LOC100813299 (MHD1 domain-containing protein) in Glycine max

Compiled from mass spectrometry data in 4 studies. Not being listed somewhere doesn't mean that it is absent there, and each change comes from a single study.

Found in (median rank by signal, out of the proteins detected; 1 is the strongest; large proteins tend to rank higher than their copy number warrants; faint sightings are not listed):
root — no. 1600 of 5500 (1 study)
leaf — no. 2400 of 7200 (1 study)
alternative protein food — no. 2000 of 4300 (1 study)
seed — no. 2200 of 3500 (1 study)